**Effect of the SCD inhibitor CAY10566 on fatty acids in mouse B16F10 melanoma tumors under a high-oleic-acid diet**

Mice bearing subcutaneous B16F10 melanoma tumors were fed a high-oleic-acid diet and dosed by oral gavage with either vehicle or CAY10566, a selective inhibitor of stearoyl-CoA desaturase (SCD). SCD inserts a double bond into palmitoyl- and stearoyl-CoA, making the monounsaturated palmitoleic (16:1) and oleic (18:1) acids. Tumors were collected after about two weeks of treatment and profiled for fatty acids by targeted LC-MS.

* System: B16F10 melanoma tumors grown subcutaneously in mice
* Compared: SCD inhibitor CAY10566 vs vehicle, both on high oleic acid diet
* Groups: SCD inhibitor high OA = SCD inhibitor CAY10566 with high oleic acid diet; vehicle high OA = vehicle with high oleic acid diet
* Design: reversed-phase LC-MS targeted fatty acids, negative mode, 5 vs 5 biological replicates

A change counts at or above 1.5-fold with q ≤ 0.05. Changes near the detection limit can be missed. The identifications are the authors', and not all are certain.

Of 8 compounds tested, none was higher and 2 lower in “SCD inhibitor high OA” than in “vehicle high OA”.

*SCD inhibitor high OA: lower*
metabolite	factor	q
FA 18:1	3.2×	0.03
FA 16:1	3×	0.02

Palmitoleic (16:1) and oleic (18:1) acids, the two direct products of SCD, decrease, which is the expected signature of blocking this enzyme. Oleic acid still falls even though the diet supplies plenty of it.